Lymphokine-activated killer T-cell-originated protein kinase (Pbk) in Mus musculus

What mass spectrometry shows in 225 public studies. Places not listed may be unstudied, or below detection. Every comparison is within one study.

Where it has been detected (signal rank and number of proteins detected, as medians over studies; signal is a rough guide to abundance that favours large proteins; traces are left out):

- round spermatids; rank 460 of 6100 (2 studies, 360 to 560)
- NSC-34 cells; rank 800 of 6300 (1 study)
- testis; rank 1100 of 5500 (8 studies, middle half 1000 to 1300)
- neuroblastoma tumor; rank 1300 of 8200 (2 studies, 1000 to 1600)
- anterior presomitic mesoderm; rank 1400 of 7500 (1 study)
- posterior presomitic mesoderm; rank 1400 of 7400 (1 study)
- somites; rank 1500 of 7500 (1 study)
- neocortex; rank 1200 of 5100 (1 study)
- N9 microglia; rank 1400 of 6300 (1 study)
- GT1-7 cells; rank 1100 of 3700 (1 study)
- MIN6 cells; rank 1400 of 5600 (2 studies, 1200 to 1600)
- cardiac outflow tract; rank 1500 of 6200 (1 study)
- CLU177 cells; rank 1300 of 4100 (1 study)
- bone marrow pro/pre-B cells; rank 1300 of 4200 (1 study)
- embryo head; rank 1800 of 7400 (1 study)
- mammary tumor cells; rank 1100 of 2700 (1 study)
- muscle stem cells; rank 1700 of 6900 (1 study)
- hematopoietic progenitor cells; rank 1800 of 6600 (1 study)
- femur; rank 1700 of 6200 (1 study)
- MH22a cells; rank 1700 of 6300 (1 study)
- cortical cultures (Mus musculus with Human alphaherpesvirus 1); rank 1400 of 4100 (1 study)
- spermatogonia; rank 1700 of 5900 (2 studies, 1400 to 2000)
- Th17 cells; rank 1700 of 6000 (1 study)
- inhibitory forebrain neurons; rank 1400 of 3800 (1 study)
- spermatocytes; rank 1900 of 7000 (1 study)
- NIH-3T3 cells; rank 1900 of 6800 (2 studies, 1800 to 2000)
- γδT17 cells; rank 1900 of 6100 (1 study)
- ML-1 cells; rank 2000 of 7000 (1 study)
- thymus; rank 2200 of 7800 (3 studies, 1500 to 2700)
- lung tumor; rank 1700 of 4400 (1 study)
- Hoxb8-FL cells; rank 1300 of 2600 (1 study)
- embryonic fibroblasts; rank 2000 of 6500 (18 studies, middle half 1500 to 2700)
- morula; rank 1600 of 4300 (2 studies, 1400 to 1900)
- cortical cultures; rank 1600 of 4200 (1 study)
- MPC3 cells; rank 1300 of 2500 (1 study)
- cytotoxic T cells; rank 2100 of 6600 (5 studies, 1800 to 2500)
- forearm bone; rank 2000 of 6400 (1 study)
- T cells; rank 2100 of 6800 (2 studies, 1500 to 2700)
- blood progenitor cells; rank 2300 of 8300 (1 study)
- spinal cord stem cell cultures; rank 2200 of 7700 (1 study)
- CGR8 cells; rank 2000 of 6000 (1 study)
- immortalized bone marrow-derived macrophages; rank 1900 of 5100 (3 studies, 1700 to 1900)
- bone marrow-derived macrophages; rank 2200 of 7100 (4 studies, 600 to 3200)
- lymph node T cells; rank 2200 of 7000 (1 study)
- pre-B cells; rank 1500 of 3000 (2 studies, 1200 to 1800)
- pelvis; rank 2100 of 6100 (1 study)
- B16-F10 cells; rank 2400 of 7400 (1 study)
- C2C12 cells; rank 2200 of 6100 (2 studies, 2000 to 2400)
- spinal cord neural stem cells; rank 2100 of 5400 (1 study)
- intestinal organoids; rank 2100 of 5300 (2 studies, 1700 to 2400)
- pluripotent stem cells; rank 2400 of 7000 (1 study)
- induced regulatory T cells; rank 1800 of 3800 (1 study)
- BV-2 cells; rank 2300 of 6200 (3 studies, 1900 to 2400)
- Neuro-2a cells; rank 2400 of 6900 (3 studies, 1300 to 3400)
- head; rank 2200 of 5800 (1 study)
- mast cells; rank 2400 of 6600 (1 study)
- cortical astrocytes; rank 2400 of 6500 (1 study)
- bone marrow; rank 2700 of 7600 (2 studies, 2600 to 2700)
- BMA3.1A7 cells; rank 2300 of 5500 (1 study)
- ovary; rank 2800 of 7900 (1 study)
- neural progenitor cells; rank 1500 of 2400 (3 studies, 610 to 2600)
- Ba/F3 cells; rank 2200 of 4900 (3 studies, 1700 to 2600)
- embryo; rank 2400 of 5700 (1 study)
- CD4+ T cells; rank 2600 of 6600 (4 studies, 2200 to 4700)
- preCFU-E bone marrow progenitors; rank 2200 of 4400 (1 study)
- lung adenocarcinoma cells; rank 2400 of 5500 (1 study)
- Pfa1 embryonic fibroblasts; rank 1700 of 2800 (1 study)
- muscle satellite cells; rank 1700 of 2700 (1 study)
- embryonic stem cells; rank 2400 of 5100 (22 studies, middle half 1900 to 2600)
- embryonic cerebral cortex; rank 2700 of 6200 (2 studies, 2600 to 2800)
- Hepa 1-6 cells; rank 2700 of 6100 (2 studies, 1300 to 4000)
- MutuDC cells; rank 2700 of 6400 (1 study)
- tenocytes; rank 2700 of 6200 (1 study)
- CD8+ T cells; rank 2800 of 6800 (8 studies, middle half 2600 to 3100)
- spleen; rank 3100 of 8100 (5 studies, 2000 to 5500)
- MEF cells; rank 2500 of 5100 (1 study)
- blastocyst; rank 2400 of 4400 (3 studies, 2300 to 2800)
- small cell lung cancer cells; rank 2800 of 5700 (1 study)
- Pfa1 cells; rank 2300 of 4100 (1 study)
- E0771 cells; rank 2900 of 6000 (1 study)
- pancreatic cancer organoids; rank 2600 of 5100 (1 study)
- bone marrow monocytes; rank 2400 of 4200 (1 study)
- B cells; rank 3200 of 7500 (1 study)
- retinal progenitor cells; rank 2600 of 4700 (1 study)
- Th2 cells; rank 3200 of 7200 (2 studies, 2600 to 3700)
- IMG microglial cells; rank 3400 of 7700 (2 studies, 2600 to 4100)
- activated splenocytes; rank 2800 of 5000 (1 study)
- skeletal muscle; rank 3100 of 5900 (2 studies, 2100 to 4100)
- immortalized macrophages; rank 2800 of 4900 (1 study)
- T-cell blasts; rank 2600 of 4100 (1 study)
- LM3 cells; rank 3100 of 5800 (1 study)
- bone marrow inflammatory monocytes; rank 3300 of 6700 (1 study)
- mIMCD-3 cells; rank 2900 of 5100 (2 studies, 2600 to 3200)
- Hoxb8 progenitor cells; rank 2800 of 4800 (1 study)
- pancreatic epithelial cells; rank 3000 of 5400 (1 study)
- hepatoma cells; rank 3900 of 8600 (1 study)
- gastruloids; rank 3000 of 5000 (1 study)
- colon epithelial cells; rank 3300 of 6200 (2 studies, 2600 to 4000)
- RAW264.7 cells; rank 3200 of 5700 (2 studies, 3200 to 3300)
- late 2-cell embryo; rank 3200 of 5200 (2 studies, 2900 to 3400)
- fibroblasts; rank 3500 of 6400 (2 studies, 2700 to 4400)
- J774A.1 cells; rank 3400 of 5900 (1 study)
- colon; rank 4400 of 9400 (2 studies, 3000 to 5800)
- preMegE bone marrow progenitors; rank 2900 of 4200 (1 study)
- kidney; rank 3900 of 7500 (2 studies, 2600 to 5300)
- AML cells; rank 3400 of 5600 (1 study)
- cortical neurons; rank 3500 of 5800 (4 studies, 3100 to 4700)
- late 1-cell embryo; rank 3400 of 5200 (2 studies, 3000 to 3700)
- jejunum; rank 4200 of 7600 (2 studies, 3700 to 4600)
- hippocampus; rank 3700 of 6000 (1 study)
- bEnd.3 cells; rank 3600 of 5300 (2 studies, 3300 to 3900)
- LLC cells; rank 3700 of 5500 (1 study)
- small intestine; rank 4500 of 6900 (1 study)
- pancreatic cancer cells; rank 4700 of 7100 (1 study)
- intestine; rank 5100 of 7800 (2 studies, 5000 to 5200)

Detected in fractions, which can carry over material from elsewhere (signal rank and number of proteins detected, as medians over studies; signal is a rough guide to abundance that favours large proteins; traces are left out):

- brain endothelial cells, extracellular vesicles; rank 590 of 4900 (1 study)
- mesothelial cells, cytosol; rank 930 of 4200 (1 study)
- MH-S cells, extracellular vesicles; rank 950 of 4300 (1 study)
- bone marrow, cytoplasm; rank 1400 of 8000 (1 study)
- C2C12 cells, cytoplasm; rank 1600 of 6900 (1 study)
- embryonic stem cells, chromatin; rank 2200 of 7900 (1 study)

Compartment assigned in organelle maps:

- cytosol; E14TG2a cells

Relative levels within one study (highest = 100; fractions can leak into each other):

- morula 100, blastocyst 70, 8-cell embryo 63, 4-cell embryo 53, down to MII oocytes 34
- BV-2 cells 100
- fractions of neural stem cells: cytosol 100, whole 52, nucleus 4
- fractions of 4T1 cells: blebbisomes 100, small extracellular vesicles 61, large extracellular vesicles 45, motile vesicles 44, down to 2800 g pellet 12

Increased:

- activated vs naive [primary B cells from mouse lymph nodes]: quantified only in Activated control (n=3)
- LPS and IL-4 (24 h) vs naive [CD19+ B cells sorted from lymph nodes of adult C57BL/6 mice]: quantified only in LPS + IL-4 (n=3)
- anti-CD40 (40 h) vs naive [B cells purified from lymph nodes of adult C57BL/6 mice]: quantified only in CD40 (n=3)
- anti-CD40 + IL-4 (40 h) vs naive [B cells purified from lymph nodes of adult C57BL/6 mice]: quantified only in CD40 + IL-4 (n=3)
- anti-IgM (40 h) vs naive [B cells purified from lymph nodes of adult C57BL/6 mice]: quantified only in IgM (n=3)
- anti-IgM + anti-CD40 (40 h) vs naive [B cells purified from lymph nodes of adult C57BL/6 mice]: quantified only in IgM + CD40 (n=3); this study has 2 more such comparisons
- blastocyst vs full-grown oocyte [blastocysts from C57BL/6J female x PWK/PhJ male mice, cultured in vitro from 8-cell embryos vs full-grown oocytes of C57BL/6J female mice]: quantified only in Blastocyst (n=2)
- Candida albicans infection (5 days) vs PBS injection [flow-sorted bone marrow neutrophils of adult mice]: 2x (n=3)
- T-cadherin siRNA vs control siRNA [C2C12 mouse myotubes]: 2.2x (n=4)
- CD3/CD28 stimulation for 48 h vs not stimulated, Foxk1 knockout [CD8+ T cells from wild-type mice]: quantified only in KO 48 h (n=4)
- day 3 vs day 0 of reprogramming, CYLD-deficient [mouse embryonic fibroblasts and early iPSC colonies during reprogramming with Yamanaka factors]: 1.9x (n=3)
- 2i + LIF medium vs serum + LIF medium [46C mouse embryonic stem cells]: 1.6x (n=2)
- wild-type Citrobacter rodentium infection vs uninfected [intestinal epithelial cells isolated from the colon of mice]: 1.6x (n=2)
- anti-THSD7A IgG vs control IgG, in wild-type mice [isolated glomeruli of mice]: 2.3x (n=7)
- ethanol vs untreated, in wild-type cells [mouse kidney medullary (KM) cells]: 2.9x (n=3)
- ethanol vs untreated, in Bbs4 knockout cells [mouse kidney medullary (KM) cells]: quantified only in Bbs4 KO EtOH (n=3)
- 2% cholesterol vs none, both Coasy ASO on CDAHFD [liver of mice]: 3.1x (n=6)
- CCl4 vs olive oil control [liver of male C57BL/6 mice]: 5.3x (n=3)
- GCN2iB vs DMSO, in normal arginine medium [mouse MBEC4 brain microvascular endothelial cells]: 2.1x (n=3)
- postnatal day 10 vs day 5 [oocytes isolated from mouse ovaries]: 3.1x (n=6)

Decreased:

- trametinib plus nintedanib (3 days) vs untreated [secreted proteins in concentrated culture supernatant of mouse 9091 pancreatic cancer cells]: quantified only in 9091 control (n=3)
- trametinib plus nintedanib (7 days) vs untreated [secreted proteins in concentrated culture supernatant of mouse 9091 pancreatic cancer cells]: quantified only in 9091 control (n=3)
- Eif4a1 knockout vs wild type [splenic B cells from Cd23-cre mice activated for 24 h on CD40L-expressing feeder cells with IL-4]: 13x (n=3)
- Myc knockout vs control [splenic follicular B cells from mice, sorted and activated in culture with anti-IgM and IL-4 for 24 h]: quantified only in Control (n=3)
- quizartinib (24 h) vs untreated [mouse Ba/F3 cells expressing FLT3-ITD with the insertion in the juxtamembrane domain]: 2.1x (n=4)
- quizartinib (24 h) vs untreated [mouse Ba/F3 cells expressing FLT3-ITD with the insertion in the tyrosine kinase domain]: 1.8x (n=4)
- Compound 27 Elovl1 inhibitor (7 days) vs vehicle [membrane fraction of bone marrow cells from INR leukemic mice co-cultured with bone marrow endothelial cells]: 2.6x (n=3)
- 4 weeks vs 1 week of age [brain of C57BL/6J mice]: quantified only in 1 week (n=9)
- 24 h starvation vs untreated [cultured Kras-driven mouse cancer cells (PMXS vector control line)]: 1.5x (n=3)
- CD3/CD28 activation for 48 h vs non-stimulated, empty vector [primary CD4+ T cells from mice transduced with an empty vector]: 1.7x (n=4)
- ZNG1 mutant vs wild type, both with Beng50 [cultured mouse cells with mutant ZNG1 vs cultured mouse cells with wild-type ZNG1]: 2.9x (n=4)
- CYLD-deficient vs wild-type, day 3 of reprogramming [mouse embryonic fibroblasts and early iPSC colonies during reprogramming with Yamanaka factors]: 1.8x (n=3)
- Ctu1 knockout vs control, both with 50 nM rapamycin [mouse EPP2 pancreatic cancer cells with doxycycline-induced Cas9]: 1.6x (n=5)
- Elp3 knockout vs control, both with 50 nM rapamycin [mouse EPP2 pancreatic cancer cells with doxycycline-induced Cas9]: 1.7x (n=5)
- 50 nM rapamycin (40 h) vs DMSO in Ctu1 knockout cells [mouse EPP2 pancreatic cancer cells with doxycycline-induced Cas9]: 1.6x (n=5)
- 50 nM rapamycin (40 h) vs DMSO in Elp3 knockout cells [mouse EPP2 pancreatic cancer cells with doxycycline-induced Cas9]: 1.5x (n=5)
- 6-AN/Cys@ZIF-8 (24 h) vs untreated [mouse Hepa1-6 hepatoma cells]: 1.5x (n=4)
- day 4 neutrophils vs day 0 progenitors, control cells [neutrophils differentiated from mouse Hoxb8 cells for 4 days vs mouse Hoxb8 cell-derived progenitors, before differentiation]: 1.9x (n=3)
- Pam3CSK4 priming then transfected Kdo2-lipid A vs untreated [immortalized bone-marrow-derived macrophages from mice]: 1.7x (n=3)
- differentiated enterocyte-like state (Wnt inhibition with IWP-2) vs crypt-like state (Wnt stimulation with CHIR99021) [mini-gut organoids grown from mouse Lgr5+ intestinal stem cells in Matrigel]: 4x (n=3)
- differentiated (Wnt inhibition, IWP-2) vs crypt-like (Wnt stimulation, CHIR99021) [mini-gut organoids grown in Matrigel from mouse Lgr5+ intestinal stem cells]: 4.2x (n=3)
- Mycobacterium tuberculosis infection (MOI 5, 24 h) vs uninfected [J774.2 mouse macrophage cells]: 3.1x (n=3)
- 4 weeks vs 1 week of age [kidney of C57BL/6J mice]: 2.9x (n=10)
- NPLC0393 vs no NPLC0393, both with CCl4 [liver of male C57BL/6 mice]: 5.2x (n=3)
- 450 mOsm/l medium vs 350 mOsm/l control, both at 37 °C [quiescent primary lung fibroblasts from mice, grown to confluence in culture]: 1.5x (n=2)
- 32 °C vs 37 °C, both in 350 mOsm/l medium [quiescent primary lung fibroblasts from mice, grown to confluence in culture]: 1.3x (n=2)
- LPS (100 ng/ml, 24 h) vs untrained [macrophages differentiated in culture from mouse Hoxb8 progenitors with M-CSF]: 2.4x (n=4)
- poly(I:C) (10 µg/ml, 24 h) vs untrained [macrophages differentiated in culture from mouse Hoxb8 progenitors with M-CSF]: 2.3x (n=4)
- IL-4 vs untreated [cultured primary mouse mast cells]: 1.7x (n=4)
- IgE and IL-4 vs untreated [cultured primary mouse mast cells]: 2x (n=4)
- IgE and IL-33 vs untreated [cultured primary mouse mast cells]: 1.9x (n=4)
- IL-4 and IL-33 vs untreated [cultured primary mouse mast cells]: 1.9x (n=4)
- IgE, IL-4 and IL-33 vs untreated [cultured primary mouse mast cells]: 2.4x (n=4)
- osmotic stress (sucrose 450 mosm/L, 24 h) vs control medium, both mock transfected [mouse embryonic fibroblast (MEF) cells]: 3.1x (n=5)
- osmotic stress (sucrose 450 mosm/L, 24 h) vs control medium, both Bpgm knockdown [mouse embryonic fibroblast (MEF) cells]: 2.3x (n=5)
- 4F mini-oocytes (day 21) vs in vivo fully grown oocytes [oocyte-like cells (mini-oocytes) induced in culture from mouse embryonic stem cells vs fully grown oocytes collected from ovaries of mice]: 1.6x (n=3)
- E15.5 vs E14 [neocortex lysate of CD-1 mice]: 2x (n=3)
- P0 vs E17 [neocortex lysate of CD-1 mice]: 3.3x (n=3)
- postnatal day 15 vs day 10 [oocytes isolated from mouse ovaries]: 3.4x (n=6)
- IFN-γ and LPS (24 h) vs untreated [mouse RAW264.7 macrophage cell line]: 2.2x (n=3, technical repeats)
- LPS vs untreated, in ROSA control knockout cells [RAW264.7-Dox-Cas9 mouse macrophage cells with Cas9 induced by doxycycline]: 2x (n=3)
- round spermatids vs late diplotene spermatocytes [sorted male germ cells from mouse testis]: 1.8x (n=3)
- 4 weeks vs 1 week of age [spleen of C57BL/6J mice]: 2.1x (n=10)
- 8 weeks vs 4 weeks of age [spleen of C57BL/6J mice]: 3.3x (n=10)
- fluvastatin pre-treatment vs none, both LPS + IL-4 in cholesterol-free medium [splenic B cells from adult C57BL/6J mice]: 4.7x (n=4)
- human aromatase overexpression (AROM+) vs wild type [testis of 11-month-old male mice]: 2x (n=3)
- IL-1β and IL-23 (psoriatic) vs IL-7 alone (homeostatic) [in vitro-expanded IL-17-producing γδ T cells from mouse lymph nodes]: 1.8x (n=12)

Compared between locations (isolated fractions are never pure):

- CD11b-high vs CD11b-low precursors, both from control mice [Mus musculus bone marrow monocytes]: 2.1x lower (n=4)
- Lgr5-high cells vs Lgr5-low cells [Mus musculus]: 1.6x higher (n=12)
- nucleus vs whole cell input [mouse neural stem cells]: 12x lower (n=4)
- nucleus vs cytosol [mouse neural stem cells]: 23x lower (n=4)
- preCFU-E vs preMegE, both wild type [Mus musculus]: 2x higher (n=3)
- thymus vs spleen [Mus musculus]: quantified only in thymus (n=3)

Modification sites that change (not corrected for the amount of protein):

- S18 phosphorylation (Q9JJ78): HBSS starvation (1 h) vs fed DMEM, in ULK1-re-expressing cells [ULK1/ULK2 double knockout mouse embryonic fibroblasts]: 2.2x lower (n=5)
- S58 phosphorylation (Q9JJ78): HBSS starvation (1 h) vs fed DMEM, in ULK1-re-expressing cells [ULK1/ULK2 double knockout mouse embryonic fibroblasts]: 2.1x lower (n=5)
- T9 phosphorylation (Q9JJ78): HBSS starvation (1 h) vs fed DMEM, in ULK1-re-expressing cells [ULK1/ULK2 double knockout mouse embryonic fibroblasts]: 2.7x lower (n=5)
- T9 phosphorylation (Q9JJ78): 4OHT induction of cRAF-ErT2 (2 h) vs non-induced, both with DMSO [Erk1-knockout, Erk2-null mouse embryonic stem cells expressing analogue-sensitive Erk2 Q103A and inducible cRAF-ErT2]: 1.3x higher (n=3)